LOC100753254 (Glutathione S-transferase) in Cricetulus griseus

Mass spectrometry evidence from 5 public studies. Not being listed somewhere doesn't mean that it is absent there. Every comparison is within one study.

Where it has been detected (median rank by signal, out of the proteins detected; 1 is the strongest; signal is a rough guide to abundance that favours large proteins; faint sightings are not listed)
- CHO-K1 cells [rank 490 of 3700 (4 studies, 130 to 1100)]
- CHO-K1GS cells [rank 2100 of 4700 (1 study)]

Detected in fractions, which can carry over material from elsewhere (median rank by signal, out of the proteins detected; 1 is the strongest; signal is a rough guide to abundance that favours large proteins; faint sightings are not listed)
- CHO cells, culture medium [rank 81 of 1400 (1 study)]

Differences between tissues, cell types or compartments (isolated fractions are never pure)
- Cricetulus griseus CHO-K1 cells | small extracellular vesicles vs microvesicles, late death phase | quantified only in MV late death (n=2)
- Cricetulus griseus CHO-K1 cells | small extracellular vesicles vs soluble host cell protein, late death phase | quantified only in HCP late death (n=2)